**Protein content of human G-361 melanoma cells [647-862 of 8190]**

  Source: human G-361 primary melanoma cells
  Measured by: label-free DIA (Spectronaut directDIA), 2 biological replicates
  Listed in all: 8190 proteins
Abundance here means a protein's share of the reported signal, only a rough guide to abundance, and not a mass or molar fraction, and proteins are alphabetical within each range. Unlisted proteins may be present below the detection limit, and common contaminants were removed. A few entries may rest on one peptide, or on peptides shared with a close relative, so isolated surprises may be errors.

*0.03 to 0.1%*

| gene | name |
| --- | --- |
| COPG1 | Coatomer subunit gamma-1 |
| DRG1 | Developmentally-regulated GTP-binding protein 1 |
| GNAI2 | Guanine nucleotide-binding protein G(i) subunit alpha-2 |
| LMAN1 | Protein ERGIC-53 |
| MRPL12 | Large ribosomal subunit protein bL12m |
| NSF | Vesicle-fusing ATPase |
| PSMB7 | Proteasome subunit beta type-7 |
| PSMD1 | 26S proteasome non-ATPase regulatory subunit 1 |
| SPIN1 | Spindlin-1 |
| SPR | Sepiapterin reductase |
| SPTBN1 | Spectrin beta chain, non-erythrocytic 1 |
| SSRP1 | FACT complex subunit SSRP1 |
| TIMM50 | Mitochondrial import inner membrane translocase subunit TIM50 |
| UBE2I | SUMO-conjugating enzyme UBC9 |

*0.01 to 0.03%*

| symbol | description |
| --- | --- |
| AARS1 | Alanine--tRNA ligase, cytoplasmic |
| ABCD1 | ATP-binding cassette sub-family D member 1 |
| ABHD10 | Palmitoyl-protein thioesterase ABHD10, mitochondrial |
| ACADM | Medium-chain specific acyl-CoA dehydrogenase, mitochondrial |
| ACAT2 | Acetyl-CoA acetyltransferase, cytosolic |
| ACTR2 | Actin-related protein 2 |
| ADAR | Double-stranded RNA-specific adenosine deaminase |
| AHSA1 | Activator of 90 kDa heat shock protein ATPase homolog 1 |
| AK1 | Adenylate kinase isoenzyme 1 |
| AKR7A2 | Aflatoxin B1 aldehyde reductase member 2 |
| ALDH18A1 | Delta-1-pyrroline-5-carboxylate synthase |
| ALDH9A1 | 4-trimethylaminobutyraldehyde dehydrogenase |
| ANXA11 | Annexin A11 |
| ANXA6 | Annexin A6 |
| AP2M1 | AP-2 complex subunit mu |
| APEH | Acylamino-acid-releasing enzyme |
| ARFGAP1 | ADP-ribosylation factor GTPase-activating protein 1 |
| ARHGEF1 | Rho guanine nucleotide exchange factor 1 |
| ARPC1B | Actin-related protein 2/3 complex subunit 1B |
| ARPC2 | Actin-related protein 2/3 complex subunit 2 |
| ARPC5 | Actin-related protein 2/3 complex subunit 5 |
| ARPC5L | Actin-related protein 2/3 complex subunit 5-like protein |
| ASAH1 | Acid ceramidase |
| ATAD3B | ATPase family AAA domain-containing protein 3B |
| ATP2A2 | Sarcoplasmic/endoplasmic reticulum calcium ATPase 2 |
| ATP5F1D | ATP synthase F(1) complex subunit delta, mitochondrial |
| ATP5ME | ATP synthase F(0) complex subunit e, mitochondrial |
| ATP5PD | ATP synthase peripheral stalk subunit d, mitochondrial |
| ATP5PO | ATP synthase peripheral stalk subunit OSCP, mitochondrial |
| ATP6V1A | V-type proton ATPase catalytic subunit A |
| ATP6V1G1 | V-type proton ATPase subunit G 1 |
| ATP6V1G2 | V-type proton ATPase subunit G 2 |
| BUB3 | Mitotic checkpoint protein BUB3 |
| BZW2 | eIF5-mimic protein 1 |
| CAPN1 | Calpain-1 catalytic subunit |
| CAPRIN1 | Caprin-1 |
| CARS1 | Cysteine--tRNA ligase, cytoplasmic |
| CAST | Calpastatin |
| CBX3 | Chromobox protein homolog 3 |
| CHMP4B | Charged multivesicular body protein 4b |
| CKMT1A | Creatine kinase U-type, mitochondrial |
| COPZ1 | Coatomer subunit zeta-1 |
| CPNE1 | Copine-1 |
| CRYZ | Quinone oxidoreductase |
| CYB5R3 | NADH-cytochrome b5 reductase 3 |
| DAZAP1 | DAZ-associated protein 1 |
| DDX1 | ATP-dependent RNA helicase DDX1 |
| DDX27 | Probable ATP-dependent RNA helicase DDX27 |
| DLAT | Dihydrolipoyllysine-residue acetyltransferase component of pyruvate dehydrogenase complex, mitochondrial |
| DNAJB1 | DnaJ homolog subfamily B member 1 |
| DTYMK | Thymidylate kinase |
| DYNC1I2 | Cytoplasmic dynein 1 intermediate chain 2 |
| DYNC1LI2 | Cytoplasmic dynein 1 light intermediate chain 2 |
| DYNLRB1 | Dynein light chain roadblock-type 1 |
| EBNA1BP2 | Probable rRNA-processing protein EBP2 |
| ECHS1 | Enoyl-CoA hydratase, mitochondrial |
| EEA1 | Early endosome antigen 1 |
| EIF1 | Eukaryotic translation initiation factor 1 |
| EIF2S3 | Eukaryotic translation initiation factor 2 subunit 3 |
| EIF3F | Eukaryotic translation initiation factor 3 subunit F |
| EIF3G | Eukaryotic translation initiation factor 3 subunit G |
| EIF3H | Eukaryotic translation initiation factor 3 subunit H |
| EIF3I | Eukaryotic translation initiation factor 3 subunit I |
| EIF3M | Eukaryotic translation initiation factor 3 subunit M |
| EIF5 | Eukaryotic translation initiation factor 5 |
| EIF5B | Eukaryotic translation initiation factor 5B |
| ENO2 | Gamma-enolase |
| EPRS1 | Bifunctional glutamate/proline--tRNA ligase |
| FARSB | Phenylalanine--tRNA ligase beta subunit |
| FKBP9 | Peptidyl-prolyl cis-trans isomerase FKBP9 |
| FXR1 | RNA-binding protein FXR1 |
| FXR2 | RNA-binding protein FXR2 |
| G3BP2 | Ras GTPase-activating protein-binding protein 2 |
| GALE | UDP-glucose 4-epimerase |
| GALK1 | Galactokinase |
| GALNT2 | Polypeptide N-acetylgalactosaminyltransferase 2 |
| GFM1 | Elongation factor G, mitochondrial |
| GLUD1 | Glutamate dehydrogenase 1, mitochondrial |
| GNB1 | Guanine nucleotide-binding protein G(I)/G(S)/G(T) subunit beta-1 |
| GNPDA1 | Glucosamine-6-phosphate deaminase 1 |
| GRSF1 | G-rich sequence factor 1 |
| H1-2 | Histone H1.2 |
| H2BC26 | Histone H2B type 3-B |
| HDGFL2 | Hepatoma-derived growth factor-related protein 2 |
| HEXB | Beta-hexosaminidase subunit beta |
| HIBADH | 3-hydroxyisobutyrate dehydrogenase, mitochondrial |
| HNRNPH2 | Heterogeneous nuclear ribonucleoprotein H2 |
| HNRNPUL2 | Heterogeneous nuclear ribonucleoprotein U-like protein 2 |
| HSD17B12 | Very-long-chain 3-oxoacyl-CoA reductase |
| HSPA4L | Heat shock 70 kDa protein 4L |
| IGF2BP2 | Insulin-like growth factor 2 mRNA-binding protein 2 |
| IGF2BP3 | Insulin-like growth factor 2 mRNA-binding protein 3 |
| ILKAP | Integrin-linked kinase-associated serine/threonine phosphatase 2C |
| KARS1 | Lysine--tRNA ligase |
| LARS1 | Leucine--tRNA ligase, cytoplasmic |
| LASP1 | LIM and SH3 domain protein 1 |
| LMAN2 | Vesicular integral-membrane protein VIP36 |
| LMNB1 | Lamin-B1 |
| LONP1 | Lon protease homolog, mitochondrial |
| LPCAT2 | Lysophosphatidylcholine acyltransferase 2 |
| LSM8 | U6 snRNA-associated Sm-like protein LSm8 |
| LUC7L2 | Putative RNA-binding protein Luc7-like 2 |
| M6PR | Cation-dependent mannose-6-phosphate receptor |
| MAP2K2 | Dual specificity mitogen-activated protein kinase kinase 2 |
| MAT2A | S-adenosylmethionine synthase isoform type-2 |
| MFSD12 | Major facilitator superfamily domain-containing protein 12 |
| MGST3 | Glutathione S-transferase 3, mitochondrial |
| MTSS1 | Protein MTSS 1 |
| NASP | Nuclear autoantigenic sperm protein |
| NDUFB4 | NADH dehydrogenase [ubiquinone] 1 beta subcomplex subunit 4 |
| NDUFS2 | NADH dehydrogenase [ubiquinone] iron-sulfur protein 2, mitochondrial |
| NDUFS5 | NADH dehydrogenase [ubiquinone] iron-sulfur protein 5 |
| NDUFV1 | NADH dehydrogenase [ubiquinone] flavoprotein 1, mitochondrial |
| NEDD4L | E3 ubiquitin-protein ligase NEDD4-like |
| NOP56 | Nucleolar protein 56 |
| NPC2 | NPC intracellular cholesterol transporter 2 |
| NPLOC4 | Nuclear protein localization protein 4 homolog |
| NUDT21 | Cleavage and polyadenylation specificity factor subunit 5 |
| NUP93 | Nuclear pore complex protein Nup93 |
| OLA1 | Obg-like ATPase 1 |
| OTUB1 | Ubiquitin thioesterase OTUB1 |
| PAFAH1B3 | Platelet-activating factor acetylhydrolase IB subunit alpha1 |
| PCMT1 | Protein-L-isoaspartate(D-aspartate) O-methyltransferase |
| PDHB | Pyruvate dehydrogenase E1 component subunit beta, mitochondrial |
| PEA15 | Astrocytic phosphoprotein PEA-15 |
| PFDN6 | Prefoldin subunit 6 |
| PGP | Glycerol-3-phosphate phosphatase |
| PLXNA1 | Plexin-A1 |
| PML | Protein PML |
| PMPCB | Mitochondrial-processing peptidase subunit beta |
| PNPT1 | Polyribonucleotide nucleotidyltransferase 1, mitochondrial |
| PPP1CB | Serine/threonine-protein phosphatase PP1-beta catalytic subunit |
| PRKAR1A | cAMP-dependent protein kinase type I-alpha regulatory subunit |
| PRKCSH | Glucosidase 2 subunit beta |
| PSMA2 | Proteasome subunit alpha type-2 |
| PSMC1 | 26S proteasome regulatory subunit 4 |
| PSMC3 | 26S proteasome regulatory subunit 6A |
| PSMD12 | 26S proteasome non-ATPase regulatory subunit 12 |
| PSMD2 | 26S proteasome non-ATPase regulatory subunit 2 |
| PSMD3 | 26S proteasome non-ATPase regulatory subunit 3 |
| PSMD6 | 26S proteasome non-ATPase regulatory subunit 6 |
| PSMD8 | 26S proteasome non-ATPase regulatory subunit 8 |
| PSME3 | Proteasome activator complex subunit 3 |
| PTMS | Parathymosin |
| RAB10 | Ras-related protein Rab-10 |
| RAB13 | Ras-related protein Rab-13 |
| RAB2A | Ras-related protein Rab-2A |
| RAB5A | Ras-related protein Rab-5A |
| RALB | Ras-related protein Ral-B |
| RARS1 | Arginine--tRNA ligase, cytoplasmic |
| RBM39 | RNA-binding protein 39 |
| RCN3 | Reticulocalbin-3 |
| RNPEP | Aminopeptidase B |
| RPL36A | Large ribosomal subunit protein eL42 |
| RPN2 | Dolichyl-diphosphooligosaccharide--protein glycosyltransferase subunit 2 |
| RPS15 | Small ribosomal subunit protein uS19 |
| RPS23 | Small ribosomal subunit protein uS12 |
| RRS1 | Ribosome biogenesis regulatory protein homolog |
| SARNP | SAP domain-containing ribonucleoprotein |
| SBDS | Ribosome maturation protein SBDS |
| SDHA | Succinate dehydrogenase [ubiquinone] flavoprotein subunit, mitochondrial |
| SEC22B | Vesicle-trafficking protein SEC22b |
| SERPINB6 | Serpin B6 |
| SF3B6 | Splicing factor 3B subunit 6 |
| SFXN1 | Sideroflexin-1 |
| SFXN3 | Sideroflexin-3 |
| SHMT2 | Serine hydroxymethyltransferase, mitochondrial |
| SIX5 | Homeobox protein SIX5 |
| SLC1A4 | Neutral amino acid transporter A |
| SLC7A5 | Large neutral amino acids transporter small subunit 1 |
| SNRNP200 | U5 small nuclear ribonucleoprotein 200 kDa helicase |
| SNX3 | Sorting nexin-3 |
| SRM | Spermidine synthase |
| SRP9 | Signal recognition particle 9 kDa protein |
| SRSF11 | Serine/arginine-rich splicing factor 11 |
| STOML2 | Stomatin-like protein 2, mitochondrial |
| STRAP | Serine-threonine kinase receptor-associated protein |
| SUCLG1 | Succinate--CoA ligase [ADP/GDP-forming] subunit alpha, mitochondrial |
| SUCLG2 | Succinate--CoA ligase [GDP-forming] subunit beta, mitochondrial |
| SUPT16H | FACT complex subunit SPT16 |
| SURF4 | Surfeit locus protein 4 |
| SYPL1 | Synaptophysin-like protein 1 |
| TLN1 | Talin-1 |
| TMA7 | Translation machinery-associated protein 7 |
| TOMM22 | Mitochondrial import receptor subunit TOM22 homolog |
| TRAP1 | Heat shock protein 75 kDa, mitochondrial |
| TRIM25 | E3 ubiquitin/ISG15 ligase TRIM25 |
| TSPAN3 | Tetraspanin-3 |
| TSPO | Translocator protein |
| TTLL12 | Tubulin--tyrosine ligase-like protein 12 |
| TXNDC17 | Thioredoxin domain-containing protein 17 |
| TXNDC5 | Thioredoxin domain-containing protein 5 |
| TXNL1 | Thioredoxin-like protein 1 |
| TXNRD1 | Thioredoxin reductase 1, cytoplasmic |
| U2AF2 | Splicing factor U2AF 65 kDa subunit |
| UBA2 | SUMO-activating enzyme subunit 2 |
| UBE2K | Ubiquitin-conjugating enzyme E2 K |
| UFD1 | Ubiquitin recognition factor in ER-associated degradation protein 1 |
| VAMP3 | Vesicle-associated membrane protein 3 |
| VBP1 | Prefoldin subunit 3 |
| XPO1 | Exportin-1 |
| XRN2 | 5'-3' exoribonuclease 2 |